**TPM1 (Tropomyosin alpha-1 chain), Homo sapiens (entries 1 to 253 of 1265)**

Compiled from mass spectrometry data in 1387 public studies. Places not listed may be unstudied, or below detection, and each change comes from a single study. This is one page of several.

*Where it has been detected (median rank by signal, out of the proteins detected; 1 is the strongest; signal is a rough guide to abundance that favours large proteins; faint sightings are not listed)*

  myocardium; #4 of 2800 (1 study)
  interventricular septum; #6 of 5400 (1 study)
  appendix; #6 of 2000 (1 study)
  right atrium; #10 of 5200 (2 studies, 7 to 14)
  cardiac organoids; #10 of 5200 (2 studies, 7 to 14)
  cerebral arteries; #3 of 430 (1 study)
  valve interstitial cells; #15 of 7600 (1 study)
  skeletal muscle fibers; #8 of 2200 (7 studies, 2 to 24)
  femoral artery; #12 of 3600 (1 study)
  colon submucosa/wall; #11 of 3000 (1 study)
  myoblasts (Homo sapiens with Zika virus); #12 of 3300 (1 study)
  metastatic pancreatic ductal adenocarcinoma tumor; #20 of 7000 (1 study)
  soleus muscle; #17 of 4700 (2 studies, 14 to 20)
  gingival fibroblasts (Homo sapiens with Human alphaherpesvirus 1); #18 of 5200 (1 study)
  heart left ventricle; #14 of 3100 (5 studies, 10 to 25)
  prostate; #13 of 2500 (5 studies, 10 to 550)
  luminal progenitor cells; #20 of 5800 (1 study)
  type 2 skeletal muscle fibers; #12 of 1900 (1 study)
  left atrium; #21 of 5300 (1 study)
  left ventricle; #21 of 5000 (5 studies, 11 to 46)
  pancreatic tumor stroma; #13 of 1900 (1 study)
  type 1 skeletal muscle fibers; #13 of 1900 (1 study)
  iPSC-derived astrocytes (Homo sapiens with JC polyomavirus); #27 of 7600 (1 study)
  left atrial appendage; #15 of 2200 (1 study)
  BeWo b30 cells; #21 of 4000 (1 study)
  seminal vesicle; #15 of 1800 (1 study)
  umbilical artery; #8 of 500 (1 study)
  right atrial appendage; #24 of 3900 (1 study)
  cardiac microtissue; #23 of 3300 (1 study)
  bone marrow stromal cells; #22 of 2800 (2 studies, 11 to 33)
  heart; #20 of 2400 (6 studies, 1 to 35)
  iPSC-derived cardiac cells; #35 of 6800 (1 study)
  temporal artery; #29 of 4200 (1 study)
  hepatic stellate cells; #36 of 6400 (1 study)
  anus; #24 of 2600 (1 study)
  kidney tubular epithelial cells; #46 of 9200 (1 study)
  left ventricle myocardium; #25 of 2700 (3 studies, 23 to 61)
  skeletal muscle; #23 of 2100 (17 studies, middle half 16 to 33)
  ERα-CALUX cells; #36 of 4700 (1 study)
  iPSC-derived cardiomyocytes; #38 of 4600 (8 studies, middle half 8 to 91)
  HUVEC-CS cells; #44 of 5900 (1 study)
  RCC4 cells; #46 of 6300 (1 study)
  trigeminal ganglion; #28 of 2300 (1 study)
  SK-N-SH cells (Homo sapiens with Severe acute respiratory syndrome coronavirus 2); #41 of 4600 (1 study)
  muscle-tendon tissue; #33 of 3000 (1 study)
  right ventricle myocardium; #31 of 2600 (1 study)
  occipital artery; #40 of 4200 (1 study)
  ARPE-19 cells; #51 of 6600 (2 studies, 29 to 73)
  coronary artery; #19 of 880 (1 study)
  infected red blood cells (Plasmodium falciparum with Homo sapiens); #28 of 1900 (1 study)
  pancreatic tumor; #46 of 5100 (4 studies, 33 to 91)
  brain capillary; #13 of 390 (1 study)
  NCI-H1650 cells; #38 of 3300 (1 study)
  menstrual blood-derived mesenchymal stem cells; #24 of 1300 (1 study)
  bone marrow mesenchymal stromal cells; #48 of 4800 (2 studies)
  brain parenchyma; #17 of 570 (1 study)
  nasal mucosa; #36 of 2400 (2 studies, 32 to 39)
  iPSC-derived cardioids; #49 of 4600 (1 study)
  colorectal tumor; #46 of 4000 (5 studies, 26 to 380)
  neural stem cells; #70 of 8400 (2 studies, 31 to 110)
  osteoblasts; #65 of 7100 (1 study)
  dental pulp stem cells; #52 of 4400 (1 study)
  pancreatic tumor epithelium; #46 of 3200 (1 study)
  pancreatic stroma; #62 of 5300 (1 study)
  renal proximal tubular epithelial cells (Homo sapiens with BK polyomavirus); #74 of 7500 (1 study)
  renal proximal tubular epithelial cells; #75 of 7500 (1 study)
  thoracic aorta; #73 of 6800 (1 study)
  HPNE cells; #50 of 2600 (2 studies, 49 to 50)
  adrenal gland; #79 of 6300 (3 studies, 32 to 660)
  meninges; #53 of 2800 (2 studies, 31 to 75)
  colon; #60 of 3500 (10 studies, middle half 18 to 130)
  Hs 578T cells; #76 of 5600 (2 studies, 50 to 100)
  infrarenal aorta; #49 of 2300 (1 study)
  teratoma; #60 of 3400 (1 study)
  dental pulp; #31 of 870 (1 study)
  TIG-3 cells; #87 of 6700 (1 study)
  low-grade serous ovarian carcinoma cell lines; #80 of 5500 (1 study)
  iPSC-derived endothelial cells; #91 of 6700 (1 study)
  cortex-derived Silk-Ovarioids; #27 of 580 (1 study)
  endometrium; #75 of 4000 (1 study)
  PANC-1 and stellate cell co-culture; #57 of 2200 (1 study)
  KGN cells; #79 of 4100 (3 studies, 73 to 120)
  SEM cells; #110 of 8100 (1 study)
  Hs68 cells; #43 of 1200 (1 study)
  medulla-derived Silk-Ovarioids; #31 of 580 (1 study)
  mesenchymal stem cells; #90 of 4800 (4 studies, 32 to 280)
  colorectal adenoma; #94 of 5200 (2 studies, 36 to 150)
  Huh7 xenograft tumor (Homo sapiens with Mus musculus); #87 of 4400 (1 study)
  tumor; #100 of 6200 (1 study)
  AC16 cells; #110 of 6500 (2 studies, 78 to 140)
  lentoid bodies; #120 of 8700 (1 study)
  patient-derived tumoroids; #110 of 6600 (1 study)
  stem cell-derived cardiomyocyte aggregates; #85 of 4000 (1 study)
  HFFF2 cells; #110 of 6700 (1 study)
  pancreatic neuroendocrine neoplasm; #120 of 7000 (1 study)
  H1975 cells; #77 of 3000 (1 study)
  olfactory mucosa; #83 of 3300 (1 study)
  coronary artery smooth muscle cells; #86 of 3600 (2 studies, 27 to 150)
  HK-2 cells (Homo sapiens with Severe acute respiratory syndrome coronavirus 2); #95 of 4300 (1 study)
  ileum; #87 of 3500 (1 study)
  adipose-derived stem cells; #82 of 3100 (1 study)
  bone marrow mesenchymal progenitor cells; #87 of 3500 (1 study)
  proximal tubular epithelial cells; #120 of 6400 (1 study)
  thyroid; #68 of 2100 (2 studies, 11 to 120)
  astrocytes (Homo sapiens with Human immunodeficiency virus 1 with Severe acute respiratory syndrome coronavirus 2); #110 of 5600 (1 study)
  astrocytes (Homo sapiens with Severe acute respiratory syndrome coronavirus 2); #110 of 5600 (1 study)
  NCI-H23 cells; #120 of 5400 (2 studies, 63 to 170)
  ChiPS4 cells; #99 of 3900 (1 study)
  HFF-1 cells (Homo sapiens with Monkeypox virus); #88 of 3000 (1 study)
  RPTEC/TERT1 cells; #94 of 3300 (2 studies, 64 to 120)
  podocytes; #86 of 2700 (2 studies, 55 to 120)
  neuroepithelial stem cells; #95 of 3200 (1 study)
  liver metastasis; #140 of 7000 (1 study)
  exocrine pancreas parenchyma; #130 of 5900 (1 study)
  chorionic villus; #45 of 680 (1 study)
  HMC3 cells; #160 of 8100 (2 studies, 85 to 230)
  blood platelets; #90 of 2600 (4 studies, 47 to 110)
  MFM223 and MDA-MB-231 cells; #150 of 6900 (1 study)
  meibomian gland carcinoma cells; #110 of 3800 (1 study)
  carotid artery; #65 of 1200 (2 studies, 38 to 92)
  A549 cells (Homo sapiens with Influenza A virus); #160 of 7100 (4 studies, 120 to 210)
  NCI-H1975 cells; #170 of 7900 (1 study)
  gastric tumor stroma; #74 of 1500 (1 study)
  induced hepatocytes; #140 of 5900 (1 study)
  visceral adipose tissue; #90 of 2300 (3 studies, 18 to 580)
  carotid atherosclerotic plaque; #110 of 3000 (2 studies, 68 to 140)
  platelets; #110 of 3100 (7 studies, 78 to 600)
  A549 cells (Homo sapiens with Influenza B virus); #140 of 5300 (1 study)
  A-498 cells; #140 of 5300 (2 studies, 24 to 260)
  iPSC-derived retinal pigment epithelium; #170 of 7600 (1 study)
  placenta; #88 of 2000 (2 studies, 29 to 150)
  urothelial cells; #180 of 7500 (1 study)
  hTERT RPE-1 cells; #170 of 7100 (3 studies, 55 to 990)
  OPM-2 cells; #190 of 8100 (1 study)
  placental villi; #120 of 3200 (1 study)
  KURAMOCHI cells; #150 of 5100 (1 study)
  fibroblasts; #160 of 5700 (6 studies, 56 to 540)
  endometrial stromal cells; #76 of 1300 (1 study)
  foreskin fibroblasts; #120 of 3000 (3 studies, 28 to 2000)
  iPSC-derived myoblasts; #160 of 5700 (1 study)
  fibroblastic foci; #98 of 2000 (2 studies, 42 to 150)
  dermal fibroblasts; #160 of 5300 (10 studies, middle half 84 to 530)
  colon mucosa; #140 of 3700 (4 studies, 11 to 1000)
  astrocytes; #140 of 4000 (3 studies, 36 to 1000)
  esophageal epithelium; #110 of 2500 (1 study)
  urothelial cells (Homo sapiens with BK polyomavirus); #190 of 7500 (1 study)
  epiretinal membrane; #76 of 1200 (1 study)
  HFF-1 cells; #160 of 4700 (4 studies, 92 to 540)
  iPSC-derived skeletal muscle cells; #78 of 1200 (1 study)
  ACHN cells; #140 of 3400 (1 study)
  kidney tubulointerstitium; #190 of 6800 (1 study)
  Mast97 cells; #220 of 8700 (1 study)
  mesangial cells; #200 of 6800 (1 study)
  VCaP cells; #200 of 7100 (1 study)
  PSN1 cells; #220 of 8900 (1 study)
  cancer-associated fibroblasts; #200 of 6700 (2 studies, 98 to 300)
  dorsolateral prefrontal cortex; #130 of 2800 (1 study)
  SK-MEL-147 cells; #220 of 8000 (1 study)
  aortic valve; #150 of 3800 (1 study)
  BT40 cells; #170 of 4600 (1 study)
  iPSC-derived cardiomyocyte differentiation culture; #160 of 4400 (1 study)
  NT2 cells; #190 of 6100 (2 studies, 17 to 370)
  AC16 cells (Homo sapiens with Severe acute respiratory syndrome coronavirus 2); #170 of 4400 (1 study)
  myoblasts; #140 of 2700 (2 studies, 15 to 260)
  WI-38 cells; #130 of 2500 (1 study)
  peripheral blood mononuclear cells; #210 of 6300 (3 studies, 130 to 720)
  placental villi (Homo sapiens with Zika virus); #150 of 3200 (1 study)
  HFFF-TERT fibroblasts (Homo sapiens with Vaccinia virus); #220 of 6900 (2 studies, 140 to 310)
  myotubes; #140 of 2500 (3 studies, 35 to 330)
  fibroblasts (Homo sapiens with Murine respirovirus); #230 of 7300 (1 study)
  lymph; #45 of 250 (1 study)
  HFFF-TERT fibroblasts; #240 of 6900 (2 studies, 140 to 330)
  Ewing sarcoma xenograft tumors (Homo sapiens with Mus musculus); #210 of 5600 (1 study)
  breast milk; #62 of 460 (1 study)
  bronchial epithelial cells (Homo sapiens with Severe acute respiratory syndrome coronavirus 2); #210 of 5400 (1 study)
  skin fibroblasts; #190 of 4100 (9 studies, middle half 130 to 680)
  mitral valve; #130 of 1900 (2 studies, 28 to 230)
  esophagus; #230 of 5800 (3 studies, 120 to 1100)
  hippocampus; #190 of 4100 (4 studies, 81 to 1600)
  bronchial epithelial cells (Homo sapiens with Severe acute respiratory syndrome-related coronavirus); #220 of 5400 (1 study)
  anterior lens capsule; #220 of 5500 (1 study)
  KM12L4a cells; #230 of 5600 (1 study)
  MAST109 cells; #290 of 8700 (1 study)
  KCNR cells; #300 of 8700 (1 study)
  pleura; #240 of 5500 (1 study)
  embryoid bodies; #270 of 7200 (1 study)
  AGS cells; #240 of 5300 (3 studies, 210 to 1400)
  intracranial artery; #67 of 420 (1 study)
  DAOY cells; #250 of 5900 (2 studies, 190 to 310)
  RPE1 cells; #180 of 3000 (5 studies, 38 to 580)
  LPS141 cells; #270 of 6600 (1 study)
  bone marrow mesenchymal stem cells; #210 of 4000 (3 studies, 85 to 500)
  EBC-1 cells; #240 of 5000 (2 studies, 200 to 280)
  epithelium overlying fibroblastic foci; #170 of 2500 (1 study)
  GAMG cells; #280 of 7000 (2 studies, 160 to 410)
  stem cell-derived islets; #240 of 4700 (1 study)
  BLM cells; #300 of 7700 (1 study)
  transplanted colon organoids; #240 of 4700 (1 study)
  LP-1 cells; #320 of 8100 (1 study)
  lung; #190 of 2900 (10 studies, middle half 67 to 270)
  3D bone model; #210 of 3300 (1 study)
  intestinal epithelial cell monolayers; #270 of 5500 (1 study)
  lymph node perfusate; #140 of 1500 (1 study)
  colon goblet cells; #300 of 6800 (1 study)
  HLE-B3 cells; #250 of 4600 (1 study)
  H226 cells; #210 of 3100 (1 study)
  COR-L24 cells; #340 of 8500 (1 study)
  temporal lobe; #230 of 3800 (1 study)
  neuroblastoma cells; #180 of 2300 (2 studies, 41 to 310)
  occipital cortex; #230 of 3800 (1 study)
  U2OS cells; #270 of 4800 (20 studies, middle half 180 to 780)
  neural progenitor cells; #300 of 5700 (5 studies, 100 to 3600)
  dermis; #190 of 2300 (3 studies, 27 to 530)
  A549 cells (Homo sapiens with Simian adenovirus Y25 with Severe acute respiratory syndrome coronavirus 2); #320 of 6400 (1 study)
  synovial membrane; #330 of 7000 (1 study)
  C-28/I2 cells; #250 of 3800 (1 study)
  trophoblast stem cells; #290 of 5200 (2 studies, 260 to 330)
  HMEC-1 cells; #240 of 3300 (1 study)
  ovary; #250 of 3600 (2 studies, 95 to 400)
  vertebra; #310 of 5700 (1 study)
  parietal cortex; #250 of 3700 (1 study)
  CHME3 cells; #260 of 3800 (1 study)
  skeletal muscle interstitial fluid; #82 of 380 (1 study)
  Flp-In 293 cells; #370 of 7700 (1 study)
  stem cell-derived cerebral organoids; #310 of 5600 (1 study)
  mammary epithelial and breast cancer cell lines; #280 of 4300 (1 study)
  tumor interstitial fluid; #200 of 2200 (1 study)
  Merkel cell carcinoma xenograft tumor (Homo sapiens with Mus musculus); #450 of 11000 (1 study)
  KM12SM cells; #360 of 6700 (1 study)
  cancer cell lines; #380 of 7300 (1 study)
  bone marrow stromal stem cells; #270 of 3700 (1 study)
  HEL cells; #340 of 5500 (1 study)
  MD55A3 cells; #400 of 7700 (1 study)
  induced pluripotent stem cells; #380 of 7000 (20 studies, middle half 250 to 850)
  pelvis; #340 of 5400 (1 study)
  bronchial epithelial cells; #280 of 3700 (3 studies, 250 to 2100)
  iPSC-derived midbrain dopaminergic neurons; #380 of 6800 (2 studies, 310 to 450)
  glomeruli; #190 of 1600 (3 studies, 140 to 390)
  skull; #300 of 4200 (2 studies, 200 to 400)
  medulla oblongata; #250 of 2900 (1 study)
  SH-SY5Y cells; #400 of 7100 (14 studies, middle half 220 to 960)
  JHOC-5 cells; #390 of 6900 (2 studies, 110 to 680)
  hESC-derived organoids; #400 of 7200 (1 study)
  hepatic progenitor cells; #280 of 3400 (1 study)
  OVCAR-3 cells; #420 of 7300 (3 studies, 260 to 700)
  A549 cells; #390 of 6200 (32 studies, middle half 210 to 590)
  breast; #240 of 2300 (6 studies, 62 to 560)
  iPS cells; #290 of 3400 (5 studies, 160 to 390)
  ovarian carcinoma; #330 of 4400 (1 study)
  SK-HEP-1 cells; #300 of 3600 (1 study)
  synovial fibroblasts; #320 of 4100 (2 studies, 190 to 460)
  duodenum; #180 of 1300 (2 studies, 160 to 210)
  hepatocyte-like cells; #300 of 3300 (1 study)